CLDN3 Claudin-3, Homo sapiens [O15551]

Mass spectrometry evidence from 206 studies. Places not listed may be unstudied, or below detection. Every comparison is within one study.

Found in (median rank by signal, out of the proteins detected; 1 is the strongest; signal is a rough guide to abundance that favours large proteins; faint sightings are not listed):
CaOV3 cells — #31 of 5000 (1 study)
NIH:OVCAR-3 cells — #190 of 4900 (1 study)
jejunal enteroids — #240 of 6700 (1 study)
jejunal mucosa — #350 of 6400 (1 study)
jejunal enterocytes — #390 of 6200 (1 study)
colon goblet cells — #410 of 6800 (1 study)
IGROV1 cells — #360 of 5200 (1 study)
colorectal adenoma — #410 of 5200 (2 studies, 390 to 420)
feces — #160 of 610 (1 study)
KURAMOCHI cells — #480 of 5100 (1 study)
OVSAHO cells — #570 of 5000 (1 study)
SW1463 cells — #830 of 8600 (1 study)
intestinal organoid monolayers (Homo sapiens with microbial community) — #720 of 6300 (1 study)
COR-L24 cells — #1000 of 8500 (1 study)
exocrine pancreas — #950 of 5800 (2 studies, 160 to 1700)
rectal cancer — #820 of 4000 (1 study)
blastocyst — #1000 of 5800 (1 study)
duodenum — #510 of 1300 (2 studies, 460 to 560)
colon organoids — #1100 of 5400 (2 studies, 810 to 1300)
H441 cells — #1300 of 7700 (2 studies, 1000 to 1600)
ovarian carcinoma — #1000 of 4400 (1 study)
transplanted colon organoids — #1100 of 4700 (1 study)
colon mucosa — #1100 of 4200 (3 studies, 900 to 1900)
patient-derived tumoroids — #1400 of 6600 (1 study)
prostate cancer organoids — #1500 of 7100 (1 study)
platelets — #1100 of 3500 (3 studies, 1100 to 1700)
maternal-fetal contact region — #660 of 1200 (1 study)
prostate cancer cells — #1900 of 9600 (1 study)
endometrial organoids — #660 of 1100 (1 study)
KM12 cells — #1700 of 6700 (1 study)
LS174T cells — #1700 of 6000 (1 study)
LS1034 cells — #1900 of 7900 (1 study)
HCT-15 cells — #1700 of 5900 (2 studies, 1100 to 2300)
SU.86.86 cells — #2000 of 7900 (1 study)
HT-29 cells — #1900 of 7500 (5 studies, 630 to 5400)
HPNE cells — #1600 of 4900 (1 study)
Calu-3 cells — #2000 of 7400 (2 studies, 1900 to 2000)
distal colon — #910 of 1600 (1 study)
colon — #1500 of 4400 (6 studies, 610 to 3100)
terminal ileum — #920 of 1500 (1 study)
ascending colon — #1100 of 2300 (1 study)
proximal colon — #950 of 1600 (1 study)
Calu-3 cells (Homo sapiens with Severe acute respiratory syndrome coronavirus 2) — #2100 of 7400 (4 studies, 490 to 4700)
bile duct — #1700 of 4600 (1 study)
colorectal tumor — #1800 of 5100 (4 studies, 1500 to 3200)
HPAC cells — #2000 of 6100 (1 study)
ovarian tumor — #2200 of 7300 (3 studies, 2100 to 2500)
HCC1937 cells — #1700 of 4100 (1 study)
PSN1 cells — #2500 of 8900 (1 study)
nasal epithelium ALI culture — #1700 of 4300 (1 study)
KM12SM cells — #2200 of 6700 (1 study)
TT cells — #2400 of 8100 (1 study)
Panc 10.05 cells — #2000 of 5500 (1 study)
kidney organoids — #1800 of 4200 (1 study)
T47D cells — #1700 of 3800 (5 studies, 590 to 3400)
MCF-7 cells — #1900 of 4700 (23 studies, middle half 1300 to 2300)
AsPC-1 cells — #2300 of 6700 (1 study)
lung tumor — #2300 of 6800 (2 studies, 1700 to 2900)
nasal epithelium ALI culture (Homo sapiens with Severe acute respiratory syndrome coronavirus 2) — #1900 of 4300 (1 study)
hepatic progenitor cells — #1700 of 3400 (1 study)
small airway — #1500 of 2600 (1 study)
kidney — #2400 of 6400 (1 study)
blood platelets — #1300 of 1900 (3 studies, 410 to 1900)
ileum — #1800 of 3500 (1 study)
PC-3 cells — #2200 of 5200 (5 studies, 1500 to 3300)
pancreas — #2500 of 6300 (2 studies, 2400 to 2600)
olfactory mucosa — #1900 of 3300 (1 study)
intestinal epithelial cell monolayers — #2400 of 5500 (1 study)
honeycomb cyst airway — #2000 of 3500 (1 study)
exocrine pancreas parenchyma — #2600 of 5900 (1 study)
kidney cortex — #2400 of 4600 (2 studies, 1700 to 3000)
trophoblast stem cells — #2500 of 5200 (2 studies, 2000 to 3000)
LNCaP cells — #2800 of 6300 (3 studies, 2400 to 3600)
enteroids — #2800 of 6300 (1 study)
gastric cancer cell lines — #3100 of 7500 (1 study)
DLD-1 cells — #3200 of 7800 (4 studies, 2800 to 4200)
embryonic stem cells — #3100 of 7200 (1 study)
SW480 cells — #3100 of 7200 (4 studies, 2000 to 5300)
KM12C cells — #3000 of 6800 (1 study)
LS180 cells — #3900 of 11000 (1 study)
pancreatic islets — #3100 of 6900 (1 study)
NCI-H660 cells — #3600 of 9500 (1 study)
Ishikawa cells — #2800 of 5400 (2 studies, 2400 to 3100)
MCF7 and T47D cells — #3300 of 7400 (1 study)
urinary bladder — #2600 of 4600 (1 study)
Caco-2 cells — #3000 of 6300 (2 studies, 2700 to 3300)
SW620 cells — #3300 of 7200 (2 studies, 2000 to 4600)
VCaP cells — #3100 of 6300 (2 studies, 3000 to 3200)
Caco-2 cells (Homo sapiens with Severe acute respiratory syndrome coronavirus 2) — #3400 of 7400 (1 study)
MDA-MB-468 cells — #3300 of 6700 (3 studies, 1900 to 5600)
LNCaP AI cells — #3300 of 6700 (1 study)
breast — #3400 of 6600 (2 studies, 3200 to 3500)
tumor — #3300 of 6200 (1 study)
MDA-MB-415 cells — #2600 of 4000 (1 study)
peripheral blood mononuclear cells — #3400 of 6500 (2 studies, 2600 to 4300)
liver — #3000 of 4900 (5 studies, 1800 to 4700)
lung — #3700 of 7300 (2 studies, 3500 to 3800)
hepatocytes — #3100 of 5200 (2 studies, 2800 to 3500)
Capan-2 cells — #3100 of 4900 (1 study)
DU145 cells — #3500 of 6200 (2 studies, 3400 to 3600)
HCT116 cells — #3500 of 6200 (10 studies, middle half 2300 to 3800)
HPAF-II cells — #3200 of 4900 (1 study)
22Rv1 cells — #3600 of 6000 (3 studies, 2800 to 3700)
KM12L4a cells — #3600 of 5600 (1 study)
granulosa cells — #3600 of 5700 (1 study)
GP2d cells — #3800 of 6200 (1 study)
Huh7 cells — #4200 of 7200 (1 study)
mammary xenograft tumor (Homo sapiens with Mus musculus) — #4800 of 8100 (1 study)
placenta barrier model — #4700 of 7200 (1 study)
iPSC-derived cardiomyocytes — #6000 of 11000 (1 study)
SNU-C5 cells — #5200 of 8000 (1 study)
SNU-C5 cells (Homo sapiens with Escherichia coli) — #5500 of 9100 (1 study)
BT-20 cells — #5500 of 8100 (1 study)
KYSE-270 cells — #5700 of 8300 (1 study)
HAP1 cells — #5900 of 8500 (3 studies, 4700 to 6500)

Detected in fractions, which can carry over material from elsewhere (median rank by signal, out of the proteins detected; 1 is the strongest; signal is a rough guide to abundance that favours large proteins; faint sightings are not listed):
ascites, extracellular vesicles — #170 of 1500 (1 study)
MCF7 cells, membrane and organelle fraction — #220 of 1800 (1 study)
amniotic fluid, extracellular vesicles — #320 of 3400 (3 studies, 260 to 750)
PC-3 cells, extracellular vesicles — #210 of 1000 (3 studies, 97 to 1000)
MCF-7 cells, extracellular vesicles — #300 of 1500 (2 studies, 180 to 400)
LNCaP cells, extracellular vesicles — #580 of 3800 (1 study)
NCI-H358 tumoroids, extracellular matrix extract — #660 of 2500 (1 study)
neuroblastoma xenograft, plasma membrane — #940 of 4400 (1 study)
HCT116 cells, membranes — #1100 of 3800 (1 study)

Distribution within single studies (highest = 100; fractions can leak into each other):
large intestine cancer cell lines 100, prostate cancer cell lines 58, breast cancer cell lines 45, endometrium cancer cell lines 42, down to central nervous system cancer cell lines 9
MCF7 cells 100, LCC2 cells 68, HCC70 cells 65, SK-BR-3 cells 43, down to BT-549 cells 18
T47D cells 100, MCF7 cells 91, HCC1419 cells 66, HCC1143 cells 52, down to SUM149PT cells 18
HCC1599 cells 100, HCC2157 cells 48, SUM185PE cells 46, MDA-MB-453 cells 34, down to MDA-MB-231 cells 14
HT-29 cells 100, induced pluripotent stem cells 6, RKO cells 6
MCF7 cells extracellular vesicles 100, ZR-75 cells extracellular vesicles 28, MDA-MB-453 cells extracellular vesicles 27, MDA-MB-231 cells extracellular vesicles 10
COR-L24 cells 100, SU.86.86 cells 46, TT cells 33, KYSE-270 cells 3
MCF7 cells 100, A431 cells 2, NCI-H1975 cells 1
HPAC cells 100, Panc 10.05 cells 96, AsPC-1 cells 91, PANC-1 cells 12, down to SW1990 cells 3
MCF7 cells 100, LNCaP cells 36, U2OS cells 2, Jurkat cells 2, down to GAMG cells 1
NCI-H1437 cells culture medium 100, NCI-H1975 cells culture medium 37
CaOV3 cells 100, NIH:OVCAR-3 cells 27, IGROV1 cells 15, KURAMOCHI cells 14, down to OVSAHO cells 11
fractions of DiFi cells: extracellular vesicles 100, heavy extracellular vesicles 43, non-vesicular fraction 20
fractions of MDA-MB-231 cells: small extracellular vesicles 100, large extracellular vesicles 94, motile vesicles 63, blebbisomes 44

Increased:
gefitinib (48 h) vs untreated, both with control siRNA, in human A431 epidermoid carcinoma cells: 2-fold (n=3)
gefitinib (48 h) vs untreated, both with BCL6 siRNA, in human A431 epidermoid carcinoma cells: 1.4-fold (n=3)
p53 signature vs FOXJ1-negative epithelium, in laser-microdissected epithelial cells from human fallopian tube lesions and high-grade serous carcinoma: 1.8-fold (n=5)
invasive carcinoma vs FOXJ1-negative epithelium, in laser-microdissected epithelial cells from human fallopian tube lesions and high-grade serous carcinoma: 1.6-fold (n=6)
CB039 (24 h) vs DMSO, in human HCT-116 colon cancer cells: 1.9-fold (n=4)
CB093 (24 h) vs DMSO, in human HCT-116 colon cancer cells: 2.6-fold (n=4)
indisulam (24 h) vs DMSO, in human HCT116 cells: 1.6-fold (n=6)
ATP5F1B knockout vs wild type, in human HEK293 cells: quantified only in ATP5F1B KO (n=3)
day 17 of differentiation vs day 0, in human induced pluripotent stem cells differentiated into keratinocytes in culture: 1.9-fold (n=5)
day 11 of differentiation vs day 0 iPSCs, in human Ff-I01 iPSCs differentiated into hepatocyte-like cells in 2D culture: 2-fold (n=3)
day 13 of differentiation vs day 0 iPSCs, in human Ff-I01 iPSCs differentiated into hepatocyte-like cells in 2D culture: 4.1-fold (n=3)
day 17 of differentiation vs day 0 iPSCs, in human Ff-I01 iPSCs differentiated into hepatocyte-like cells in 2D culture: 3.4-fold (n=2)
day 21 of differentiation vs day 0 iPSCs, in human Ff-I01 iPSCs differentiated into hepatocyte-like cells in 2D culture: 1.8-fold (n=3)
basal-out suspension culture vs Matrigel culture, both in differentiation medium for 6 days, in human jejunal enteroids derived from adult stem cells: 2.5-fold (n=4)
apical-out suspension culture vs Matrigel culture, both in differentiation medium for 6 days, in human jejunal enteroids derived from adult stem cells: 2.7-fold (n=4)
10 nM R1881 vs ethanol vehicle, in human LNCaP cells grown in charcoal-stripped serum medium: 1.6-fold (n=3)
STARD7 shRNA knockdown vs control shRNA, in human MCF7 breast cancer cells: 1.7-fold (n=3)
RMC-7977 (168 h) vs DMSO, in human PANC-1 pancreatic cancer cells: 4.7-fold (n=3)
day 59 duct-like organoids vs day 13 pancreatic progenitors, in pancreatic cells differentiated in vitro from human embryonic stem cell line HUES8: 1.6-fold (n=3)
500 nM brequinar (7 days) vs DMSO, in human PaTu-8902 pancreatic cancer cells: 1.7-fold (n=3)
5 uM brequinar (7 days) vs DMSO, in human PaTu-8902 pancreatic cancer cells: 1.8-fold (n=3)
signet ring carcinoma cells vs non-cancerous epithelial cells, in laser-microdissected cells from formalin-fixed prostate tissue of a patient with signet ring cell carcinoma: 2.7-fold (n=3)
hypoxia vs normoxia, both at pH 7.4, in human SW1222 colorectal cancer cells: 2.4-fold (n=3)
hypoxia vs normoxia, both at pH 6.4, in human SW1222 colorectal cancer cells: 1.8-fold (n=3)
SW620 vs SW480 cells, in human SW620 colorectal adenocarcinoma cells vs human SW480 colorectal adenocarcinoma cells: 1.6-fold (n=3)
2% DMSO vs N2B27 medium without DMSO, in human naive pluripotent stem cells differentiated in 2D culture toward trophectoderm: 3.3-fold

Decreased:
22Rv1 prostate cancer cells vs benign RWPE-1 cells, both in MEM, in human 22Rv1 prostate cancer cells vs human RWPE-1 benign prostate epithelial cells: 6.1-fold (n=3)
nsp15 H235A EndoU mutant vs wild-type SARS-CoV-2 (72 h), in human stem cell-derived lung alveolar type II epithelial cells: 1.8-fold (n=3)
ulcerative colitis affected area vs control, in ascending colon biopsies from pediatric patients: 2.1-fold (n=30)
colon tumour vs non-tumour mucosa, in extracellular vesicles isolated from the interstitium of human colon tissue: 2.1-fold (n=10)
colorectal adenocarcinoma vs matched benign colonic mucosa, in colorectal adenocarcinoma tissue of colorectal cancer patients vs colonic mucosa of colorectal cancer patients: 1.7-fold (n=15)
covalent PIN1 inhibitor CL41 vs DMSO, in cultured human cells: 1.6-fold (n=2)
NUP58 hypomorphic mutant clones vs empty vector control, both early passage, in human HAP1 cells: 1.4-fold (n=3)
BRG1 knockout after 8 months vs early time point, in human HCT116 colorectal cancer cells: 1.5-fold (n=2)
25 µM mitragynine (24 h) vs DMSO vehicle, in human HT-29 colorectal adenocarcinoma cells: 2.5-fold (n=5)
iPSC 201B7 vs parental dermal fibroblasts, in human induced pluripotent stem cells 201B7 vs human dermal fibroblasts HDF1388 in culture: 2.2-fold (n=3)
passage 0 vs day 17 of differentiation, in human induced pluripotent stem cells differentiated into keratinocytes in culture: quantified only in Day 17 (n=5)
erdafitinib-resistant vs parental, in human JMSU1 bladder cancer cells: 4.4-fold (n=3)
day 34 vs day 22 of differentiation, in kidney organoids differentiated from human induced pluripotent stem cells: 1.5-fold (n=3)
LNCaP prostate cancer cells vs benign RWPE-1 cells, both in MEM, in human LNCaP prostate cancer cells vs human RWPE-1 benign prostate epithelial cells: 3.8-fold (n=3)
compound T (48 h) vs DMSO, in human LNCaP cells: 1.6-fold (n=3)
squamous cell carcinoma vs adenocarcinoma, in early-stage non-small cell lung cancer tumours: 1.9-fold (n=32)
long-term estrogen-deprived (LTED) vs parental, both serum-starved and unstimulated, in human MCF7 breast cancer cells: 2.4-fold (n=3)
tamoxifen-resistant (TAMR) vs parental, both serum-starved and unstimulated, in human MCF7 breast cancer cells: 2.8-fold (n=3)
long-term estrogen-deprived (LTED) cells in their own estrogen-free medium vs parental cells in normal medium, in human MCF7 breast cancer cells: 1.6-fold (n=3)
tamoxifen-resistant (TAMR) cells with 4-hydroxytamoxifen vs parental cells in normal medium, in human MCF7 breast cancer cells: 1.8-fold (n=3)
12 h after enzymatic dissociation vs undissociated monolayer, in human induced pluripotent stem cell-derived retinal pigment epithelium monolayers: 2.1-fold (n=3)
48 h after enzymatic dissociation vs undissociated monolayer, in human induced pluripotent stem cell-derived retinal pigment epithelium monolayers: 2.4-fold (n=3)
KSFM vs MEM culture medium in RWPE-1 cells, in human RWPE-1 benign prostate epithelial cells: 3.3-fold (n=3)

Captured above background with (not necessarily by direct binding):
x-alk-IAA probe with UV vs DMSO vehicle, in neutravidin pull-downs of clicked probe-labeled proteins from human epithelial cancer cells: 3.2-fold (n=4)
GFP-TSPN6 pull-down vs GFP alone, in anti-GFP pull-downs from human MCF-7 cells overexpressing GFP-tagged proteins vs anti-GFP pull-downs from human MCF-7 cells overexpressing GFP: 72-fold (n=4)
ZDHHC15(Y184G) vs wild-type ZDHHC15, both labelled with 20-cPr probe, in probe-labelled, click-enriched proteins from human PANC-1 cells overexpressing ZDHHC15: quantified only in Y184G mutant (n=4)
basolateral biotinylated pull-down vs non-biotinylated background, in NeutrAvidin pull-downs from polarized human T84 cell monolayers on transwell inserts: 3.7-fold (n=4)

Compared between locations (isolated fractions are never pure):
EV-rich SEC fraction vs bulk protein SEC fraction, in Homo sapiens ascites: 41-fold higher (n=12)
exomeres vs extracellular vesicle pellet, 2D culture, in conditioned medium of human DiFi colorectal cancer cells: 5.9-fold lower (n=3)
supermeres vs extracellular vesicle pellet, 2D culture, in conditioned medium of human DiFi colorectal cancer cells: quantified only in EV pellet 2D (n=3)
supermeres vs extracellular vesicle pellet, 3D culture, in conditioned medium of human DiFi colorectal cancer cells: quantified only in EV pellet 3D (n=3)
non-vesicular fraction vs small EVs, in conditioned medium of human DiFi colorectal cancer cells grown in a 3D hollow-fiber bioreactor: 4.9-fold lower (n=4)
HCT116 vs HCT15 cells, both with BSA vehicle, in Homo sapiens: 2.1-fold lower (n=6)
hepatic stellate cells vs hepatocytes, in Homo sapiens: quantified only in Hepatocytes (n=3)
HT-29 cells vs iPSCs, in Homo sapiens: 15-fold higher (n=3)
KURAMOCHI vs NIHOVCAR3 cells, in Homo sapiens: 2-fold lower (n=6)
KURAMOCHI vs CAOV3 cells, in Homo sapiens: 7.3-fold lower (n=6)
liver sinusoidal endothelial cells vs hepatocytes, in Homo sapiens: quantified only in Hepatocytes (n=3)
MDA-MB-231 exosomes vs MCF7 exosomes, in Homo sapiens extracellular vesicles: 7.6-fold lower (n=4)
MDA-MB-453 exosomes vs MCF7 exosomes, in Homo sapiens extracellular vesicles: 3.6-fold lower (n=4)
ductal organoids vs exocrine tissue, in Homo sapiens: 12-fold lower (n=2)
islets vs exocrine tissue, non-pregnant, in Homo sapiens: 2-fold lower (n=6)
small extracellular vesicles vs cell lysate, in human SW620 colorectal cancer cells: quantified only in SW620 sEV (n=3)
large extracellular vesicles vs cell lysate, in human SW620 colorectal cancer cells: quantified only in SW620 lEV (n=3)
small membrane-bound remnants vs cell lysate, in human SW620 colorectal cancer cells: quantified only in SW620 sMB-R (n=3)

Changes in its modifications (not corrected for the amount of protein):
S199 phosphorylation (O15551): FGF4 (1 h) vs untreated, in human MCF-7 breast cancer cells: 1.8-fold higher (n=3)
S203 phosphorylation (O15551): 8 days vs 0 min of differentiation, in human pluripotent stem cells differentiating into cerebral organoids: 1.5-fold higher (n=4)
S203 phosphorylation (O15551): MRTX1257 (72 h) vs DMSO, in human SW837 colorectal cancer cells: 1.7-fold higher (n=4)
S209 phosphorylation (O15551): CRP-XL (10 µg/ml, 5 min) vs resting, in washed blood platelets from healthy adult volunteers: 1.8-fold higher (n=5)
S209 phosphorylation (O15551): MRTX1257 (72 h) vs DMSO, in human SW837 colorectal cancer cells: 1.6-fold higher (n=4)